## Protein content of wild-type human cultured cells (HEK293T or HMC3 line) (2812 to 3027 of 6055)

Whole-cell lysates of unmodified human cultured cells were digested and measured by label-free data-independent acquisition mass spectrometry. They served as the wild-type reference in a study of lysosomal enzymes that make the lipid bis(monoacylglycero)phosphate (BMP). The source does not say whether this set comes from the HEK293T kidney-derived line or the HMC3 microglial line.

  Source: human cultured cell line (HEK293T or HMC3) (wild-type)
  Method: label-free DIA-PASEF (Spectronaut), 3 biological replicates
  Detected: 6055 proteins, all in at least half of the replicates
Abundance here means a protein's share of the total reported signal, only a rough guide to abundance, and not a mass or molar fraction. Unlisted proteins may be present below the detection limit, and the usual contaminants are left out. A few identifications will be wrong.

CCDC97 (Coiled-coil domain-containing protein 97) [Q96F63]: 41 ppm; NUDT10 (Diphosphoinositol polyphosphate phosphohydrolase 3-alpha) [Q8NFP7]: 41 ppm; NCLN (BOS complex subunit NCLN) [Q969V3]: 41 ppm; BUB1B (Mitotic checkpoint serine/threonine-protein kinase BUB1 beta) [O60566]: 41 ppm; DPH1 (2-(3-amino-3-carboxypropyl)histidine synthase subunit 1) [Q9BZG8]: 41 ppm; INTS13 (Integrator complex subunit 13) [Q9NVM9]: 41 ppm; PRCP (Lysosomal Pro-X carboxypeptidase) [P42785]: 41 ppm; COMMD4 (COMM domain-containing protein 4) [Q9H0A8]: 41 ppm; DNAJC17 (DnaJ homolog subfamily C member 17) [Q9NVM6]: 41 ppm; MED20 (Mediator of RNA polymerase II transcription subunit 20) [Q9H944]: 41 ppm; SMARCAD1 (SWI/SNF-related matrix-associated actin-dependent regulator of chromatin subfamily A containing DEAD/H box 1) [Q9H4L7]: 41 ppm; HMG20A (High mobility group protein 20A) [Q9NP66]: 41 ppm; YIPF6 (Protein YIPF6) [Q96EC8]: 41 ppm; VAC14 (Protein VAC14 homolog) [Q08AM6]: 41 ppm; NDRG3 (Protein NDRG3) [Q9UGV2]: 41 ppm; PPP4R3B (Serine/threonine-protein phosphatase 4 regulatory subunit 3B) [Q5MIZ7]: 41 ppm; TKFC (Triokinase/FMN cyclase) [Q3LXA3]: 41 ppm; ALDH16A1 (Aldehyde dehydrogenase family 16 member A1) [Q8IZ83]: 41 ppm; ZCCHC8 (Zinc finger CCHC domain-containing protein 8) [Q6NZY4]: 41 ppm; SNTB2 (Beta-2-syntrophin) [Q13425]: 41 ppm; TRIP10 (Cdc42-interacting protein 4) [Q15642]: 41 ppm; MTARC1 (Mitochondrial amidoxime-reducing component 1) [Q5VT66]: 41 ppm; HIF1AN (Hypoxia-inducible factor 1-alpha inhibitor) [Q9NWT6]: 41 ppm; MYCBP2 (E3 ubiquitin-protein ligase MYCBP2) [O75592]: 41 ppm; TMX3 (Protein disulfide-isomerase TMX3) [Q96JJ7]: 41 ppm; RHOT2 (Mitochondrial Rho GTPase 2) [Q8IXI1]: 41 ppm.
USP24 (Ubiquitin carboxyl-terminal hydrolase 24) [Q9UPU5]: 41 ppm; POU2F1 (POU domain, class 2, transcription factor 1) [P14859]: 41 ppm; VPS28 (Vacuolar protein sorting-associated protein 28 homolog) [Q9UK41]: 41 ppm; NDUFS6 (NADH dehydrogenase [ubiquinone] iron-sulfur protein 6, mitochondrial) [O75380]: 41 ppm; CLPTM1L (Lipid scramblase CLPTM1L) [Q96KA5]: 41 ppm; BRD8 (Bromodomain-containing protein 8) [Q9H0E9]: 41 ppm; KIF4A (Chromosome-associated kinesin KIF4A) [O95239]: 41 ppm; MRPL58 (Large ribosomal subunit protein mL62) [Q14197]: 41 ppm; ACTR10 (Actin-related protein 10) [Q9NZ32]: 41 ppm; NUB1 (NEDD8 ultimate buster 1) [Q9Y5A7]: 41 ppm; PDXDC1 (Pyridoxal-dependent decarboxylase domain-containing protein 1) [Q6P996]: 41 ppm; LAGE3 (EKC/KEOPS complex subunit LAGE3) [Q14657]: 41 ppm; COG6 (Conserved oligomeric Golgi complex subunit 6) [Q9Y2V7]: 41 ppm; DTD1 (D-aminoacyl-tRNA deacylase 1) [Q8TEA8]: 41 ppm; ZNF593 (Zinc finger protein 593) [O00488]: 40 ppm; CRK (Adapter molecule crk) [P46108]: 40 ppm; METTL1 (tRNA (guanine-N(7)-)-methyltransferase) [Q9UBP6]: 40 ppm; BNIP2 (BCL2/adenovirus E1B 19 kDa protein-interacting protein 2) [Q12982]: 40 ppm; BCS1L (Mitochondrial chaperone BCS1) [Q9Y276]: 40 ppm; SMAD5 (Mothers against decapentaplegic homolog 5) [Q99717]: 40 ppm; WDR11 (WD repeat-containing protein 11) [Q9BZH6]: 40 ppm; LYRM7 (Complex III assembly factor LYRM7) [Q5U5X0]: 40 ppm; GOT2 (Aspartate aminotransferase, mitochondrial) [P00505]: 40 ppm; SETD7 (Histone-lysine N-methyltransferase SETD7) [Q8WTS6]: 40 ppm; A0A1W2PRB8 (Cofactor required for Sp1 transcriptional activation subunit 6): 40 ppm; SNX9 (Sorting nexin-9) [Q9Y5X1]: 40 ppm.
UTP11 (Probable U3 small nucleolar RNA-associated protein 11) [Q9Y3A2]: 40 ppm; RDH13 (Retinol dehydrogenase 13) [Q8NBN7]: 40 ppm; ABHD14B (Putative protein-lysine deacylase ABHD14B) [Q96IU4]: 40 ppm; MEN1 (Menin) [A0A024R5E3]: 40 ppm; RAB8A (Ras-related protein Rab-8A) [P61006]: 40 ppm; NCAPG2 (Condensin-2 complex subunit G2) [Q86XI2]: 40 ppm; CBX8 (Chromobox protein homolog 8) [Q9HC52]: 40 ppm; MRPS25 (Small ribosomal subunit protein mS25) [P82663]: 40 ppm; SAMM50 (Sorting and assembly machinery component 50 homolog) [Q9Y512]: 40 ppm; CNOT3 (CCR4-NOT transcription complex subunit 3) [O75175]: 40 ppm; FHOD1 (FH1/FH2 domain-containing protein 1) [Q9Y613]: 40 ppm; RSRC2 (Arginine/serine-rich coiled-coil protein 2) [Q7L4I2]: 40 ppm; TTC27 (Tetratricopeptide repeat protein 27) [Q6P3X3]: 40 ppm; FRG1 (Protein FRG1) [Q14331]: 40 ppm; EGLN1 (Egl nine homolog 1) [Q9GZT9]: 40 ppm; MRRF (Ribosome-recycling factor, mitochondrial) [Q96E11]: 40 ppm; MRPS26 (Small ribosomal subunit protein mS26) [Q9BYN8]: 40 ppm; MRPS35 (Small ribosomal subunit protein mS35) [P82673]: 40 ppm; NELFCD (Negative elongation factor C/D) [Q8IXH7]: 40 ppm; POLR2I (DNA-directed RNA polymerase II subunit RPB9) [P36954]: 40 ppm; RACGAP1 (Rac GTPase-activating protein 1) [Q9H0H5]: 40 ppm; RER1 (Protein RER1) [O15258]: 40 ppm; RRAGA (Ras-related GTP-binding protein A) [Q7L523]: 40 ppm; JAGN1 (Protein jagunal homolog 1) [Q8N5M9]: 40 ppm; YTHDC2 (3'-5' RNA helicase YTHDC2) [Q9H6S0]: 40 ppm; SPC25 (Kinetochore protein Spc25) [Q9HBM1]: 40 ppm.
PLK1 (Serine/threonine-protein kinase PLK1) [P53350]: 39 ppm; A8K335 (folate gamma-glutamyl hydrolase): 39 ppm; ORC5 (Origin recognition complex subunit 5) [O43913]: 39 ppm; POLE (DNA polymerase epsilon catalytic subunit A) [Q07864]: 39 ppm; PCK2 (Phosphoenolpyruvate carboxykinase [GTP], mitochondrial) [Q16822]: 39 ppm; DUS3L (tRNA-dihydrouridine(47) synthase [NAD(P)(+)]-like) [Q96G46]: 39 ppm; DHRS7B (Dehydrogenase/reductase SDR family member 7B) [Q6IAN0]: 39 ppm; TBL2 (Transducin beta-like protein 2) [Q9Y4P3]: 39 ppm; SMARCD2 (SWI/SNF-related matrix-associated actin-dependent regulator of chromatin subfamily D member 2) [Q92925]: 39 ppm; TJP1 (Tight junction protein 1) [Q07157]: 39 ppm; SGPL1 (Sphingosine-1-phosphate lyase 1) [O95470]: 39 ppm; ANAPC1 (Anaphase-promoting complex subunit 1) [Q9H1A4]: 39 ppm; FAM136A (Protein FAM136A) [Q96C01]: 39 ppm; INTS11 (Integrator complex subunit 11) [Q5TA45]: 39 ppm; KLC2 (Kinesin light chain 2) [Q9H0B6]: 39 ppm; MRPS17 (Small ribosomal subunit protein uS17m) [Q9Y2R5]: 39 ppm; SH3PXD2B (SH3 and PX domain-containing protein 2B) [A1X283]: 39 ppm; TOR1AIP1 (Torsin-1A-interacting protein 1) [Q5JTV8]: 39 ppm; INTS9 (Integrator complex subunit 9) [Q9NV88]: 39 ppm; NDUFB6 (NADH dehydrogenase [ubiquinone] 1 beta subcomplex subunit 6) [O95139]: 39 ppm; SELENBP1 (Methanethiol oxidase) [Q13228]: 39 ppm; MPP1 (55 kDa erythrocyte membrane protein) [Q00013]: 39 ppm; DNAJC11 (DnaJ homolog subfamily C member 11) [Q9NVH1]: 39 ppm; ITCH (E3 ubiquitin-protein ligase Itchy homolog) [Q96J02]: 39 ppm; CHD1 (Chromodomain-helicase-DNA-binding protein 1) [O14646]: 39 ppm; SLIT2 (Slit homolog 2 protein) [O94813]: 39 ppm.
hCG_1993905 (Sulfotransferase) [A0A024QZB4]: 39 ppm; UBE2Q1 (Ubiquitin-conjugating enzyme E2 Q1) [Q7Z7E8]: 39 ppm; ACTR8 (Actin-related protein 8) [Q9H981]: 39 ppm; KLHL11 (Kelch-like protein 11) [Q9NVR0]: 39 ppm; LYPLA2 (Acyl-protein thioesterase 2) [O95372]: 39 ppm; ELP3 (Elongator complex protein 3) [Q9H9T3]: 39 ppm; STX4 (Syntaxin-4) [Q12846]: 39 ppm; GSN (Gelsolin) [P06396]: 39 ppm; NCKIPSD (NCK-interacting protein with SH3 domain) [Q9NZQ3]: 39 ppm; NGLY1 (Peptide-N(4)-(N-acetyl-beta-glucosaminyl)asparagine amidase) [Q96IV0]: 39 ppm; VPS4B (Vacuolar protein sorting-associated protein 4B) [O75351]: 39 ppm; PRKRA (Interferon-inducible double-stranded RNA-dependent protein kinase activator A) [O75569]: 39 ppm; GSTZ1 (maleylacetoacetate isomerase) [A0A0C4DFM0]: 39 ppm; MRPL27 (Large ribosomal subunit protein bL27m) [Q9P0M9]: 39 ppm; PCYT1A (Choline-phosphate cytidylyltransferase A) [P49585]: 39 ppm; CCDC137 (Coiled-coil domain-containing protein 137) [Q6PK04]: 39 ppm; ABI1 (Abl interactor 1) [Q8IZP0]: 39 ppm; TOM1 (Target of Myb1 membrane trafficking protein) [O60784]: 38 ppm; SETD1A (Histone-lysine N-methyltransferase SETD1A) [O15047]: 38 ppm; PDE6D (Retinal rod rhodopsin-sensitive cGMP 3',5'-cyclic phosphodiesterase subunit delta) [O43924]: 38 ppm; TBC1D4 (TBC1 domain family member 4) [O60343]: 38 ppm; F11R (Junctional adhesion molecule A) [Q9Y624]: 38 ppm; RMDN3 (Regulator of microtubule dynamics protein 3) [Q96TC7]: 38 ppm; PML (Protein PML) [P29590]: 38 ppm; COX6C (Cytochrome c oxidase subunit 6C) [P09669]: 38 ppm; DERA (Deoxyribose-phosphate aldolase) [Q9Y315]: 38 ppm.
RAF1 (RAF proto-oncogene serine/threonine-protein kinase) [P04049]: 38 ppm; EXOC8 (Exocyst complex component 8) [Q8IYI6]: 38 ppm; POLR3G (DNA-directed RNA polymerase III subunit RPC7) [O15318]: 38 ppm; RHOG (Rho-related GTP-binding protein RhoG) [P84095]: 38 ppm; NDRG2 (Protein NDRG2) [Q9UN36]: 38 ppm; SHTN1 (Shootin-1) [A0MZ66]: 38 ppm; VPS18 (Vacuolar protein sorting-associated protein 18 homolog) [Q9P253]: 38 ppm; MED4 (Mediator of RNA polymerase II transcription subunit 4) [Q9NPJ6]: 38 ppm; GPC4 (Glypican-4) [O75487]: 38 ppm; CHAF1A (Chromatin assembly factor 1 subunit A) [Q13111]: 38 ppm; DIMT1 (Dimethyladenosine transferase) [Q9UNQ2]: 38 ppm; HIKESHI (Protein Hikeshi) [Q53FT3]: 38 ppm; KIF2C (Kinesin-like protein KIF2C) [Q99661]: 38 ppm; GNPAT (Dihydroxyacetone phosphate acyltransferase) [O15228]: 38 ppm; PDCD2L (Programmed cell death protein 2-like) [Q9BRP1]: 38 ppm; GTPBP10 (GTP-binding protein 10) [A4D1E9]: 38 ppm; SKIC3 (Superkiller complex protein 3) [Q6PGP7]: 38 ppm; RPS6KB1 (Ribosomal protein S6 kinase beta-1) [P23443]: 38 ppm; WDR41 (WD repeat-containing protein 41) [Q9HAD4]: 38 ppm; ATP8 (ATP synthase protein 8) [A0A023QXN0]: 38 ppm; HDHD3 (Haloacid dehalogenase-like hydrolase domain-containing protein 3) [A0A024R837]: 38 ppm; BRD3 (Bromodomain-containing protein 3) [Q15059]: 38 ppm; TNPO2 (Transportin-2) [O14787]: 38 ppm; CUL2 (Cullin-2) [Q13617]: 38 ppm; JUP (Junction plakoglobin) [P14923]: 38 ppm; LRWD1 (Leucine-rich repeat and WD repeat-containing protein 1) [Q9UFC0]: 38 ppm.
TRAPPC2L (Trafficking protein particle complex subunit 2-like protein) [Q9UL33]: 38 ppm; EFL1 (Elongation factor-like GTPase 1) [Q7Z2Z2]: 38 ppm; GGA1 (ADP-ribosylation factor-binding protein GGA1) [Q9UJY5]: 38 ppm; DIDO1 (Death-inducer obliterator 1) [Q9BTC0]: 38 ppm; TOM1L1 (TOM1-like protein 1) [O75674]: 38 ppm; RANBP9 (Ran-binding protein 9) [Q96S59]: 38 ppm; AASS (Alpha-aminoadipic semialdehyde synthase, mitochondrial) [Q9UDR5]: 38 ppm; PRPF38B (Pre-mRNA-splicing factor 38B) [Q5VTL8]: 38 ppm; POLR1F (DNA-directed RNA polymerase I subunit RPA43) [Q3B726]: 38 ppm; TP53RK (EKC/KEOPS complex subunit TP53RK) [Q96S44]: 38 ppm; PIGK (GPI-anchor transamidase) [Q92643]: 38 ppm; INTS7 (Integrator complex subunit 7) [Q9NVH2]: 38 ppm; CPD (Carboxypeptidase D) [O75976]: 38 ppm; EXOC3 (Exocyst complex component 3) [O60645]: 38 ppm; CISD1 (CDGSH iron-sulfur domain-containing protein 1) [Q9NZ45]: 38 ppm; COASY (Bifunctional coenzyme A synthase) [Q13057]: 38 ppm; SPAST (Spastin) [Q9UBP0]: 38 ppm; SRA1 (Steroid receptor RNA activator 1, isoform CRA_a) [B3KNT3]: 38 ppm; MACROD1 (ADP-ribose glycohydrolase MACROD1) [Q9BQ69]: 38 ppm; SUGP1 (SURP and G-patch domain-containing protein 1) [Q8IWZ8]: 37 ppm; RBM33 (RNA-binding protein 33) [Q96EV2]: 37 ppm; MYO1B (Unconventional myosin-Ib) [O43795]: 37 ppm; TRMT11 (tRNA (guanine(10)-N(2))-methyltransferase TRMT11) [Q7Z4G4]: 37 ppm; DHX57 (Putative ATP-dependent RNA helicase DHX57) [Q6P158]: 37 ppm; FLOT2 (Flotillin-2) [Q14254]: 37 ppm; TST (Thiosulfate sulfurtransferase) [Q16762]: 37 ppm.
DIAPH3 (Protein diaphanous homolog 3) [Q9NSV4]: 37 ppm; GOPC (Golgi-associated PDZ and coiled-coil motif-containing protein) [Q9HD26]: 37 ppm; BABAM2 (BRISC and BRCA1-A complex member 2) [Q9NXR7]: 37 ppm; GRK6 (G protein-coupled receptor kinase 6) [P43250]: 37 ppm; MTX2 (Metaxin-2) [O75431]: 37 ppm; TUBGCP3 (Gamma-tubulin complex component 3) [Q96CW5]: 37 ppm; PRKCI (Protein kinase C iota type) [P41743]: 37 ppm; NUP58 (Nucleoporin p58/p45) [Q9BVL2]: 37 ppm; RCC1L (RCC1-like G exchanging factor-like protein) [Q96I51]: 37 ppm; GNL1 (Guanine nucleotide-binding protein-like 1) [P36915]: 37 ppm; EHMT1 (Histone-lysine N-methyltransferase EHMT1) [Q9H9B1]: 37 ppm; NLN (Neurolysin, mitochondrial) [Q9BYT8]: 37 ppm; RWDD4 (RWD domain-containing protein 4) [Q6NW29]: 37 ppm; ND1 (NADH-ubiquinone oxidoreductase chain 1) [A0A023I7N5]: 37 ppm; FDXR (NADPH:adrenodoxin oxidoreductase, mitochondrial) [P22570]: 37 ppm; POLR3B (DNA-directed RNA polymerase III subunit RPC2) [Q9NW08]: 37 ppm; CEP43 (Centrosomal protein 43) [O95684]: 37 ppm; SH3GLB2 (Endophilin-B2) [Q9NR46]: 37 ppm; CPTP (Ceramide-1-phosphate transfer protein) [Q5TA50]: 37 ppm; HECTD3 (E3 ubiquitin-protein ligase HECTD3) [Q5T447]: 37 ppm; HNRNPLL (Heterogeneous nuclear ribonucleoprotein L-like) [Q8WVV9]: 37 ppm; SKIC2 (Superkiller complex protein 2) [Q15477]: 37 ppm; CRIPT (Cysteine-rich PDZ-binding protein) [Q9P021]: 37 ppm; SLC27A4 (Long-chain fatty acid transport protein 4) [Q6P1M0]: 37 ppm; CSNK1A1 (Casein kinase I isoform alpha) [P48729]: 37 ppm; SESN2 (Sestrin-2) [P58004]: 37 ppm.
RSF1 (Remodeling and spacing factor 1) [Q96T23]: 37 ppm; SEPTIN8 (Septin-8) [Q92599]: 37 ppm; RAD51AP1 (RAD51-associated protein 1) [Q96B01]: 37 ppm; FOXC1 (Forkhead box protein C1) [Q12948]: 37 ppm; METTL5 (rRNA N(6)-adenosine-methyltransferase METTL5) [Q9NRN9]: 37 ppm; PALS1 (Protein PALS1) [Q8N3R9]: 37 ppm; ATP6AP2 (Renin receptor) [O75787]: 37 ppm; MGME1 (Mitochondrial genome maintenance exonuclease 1) [Q9BQP7]: 37 ppm.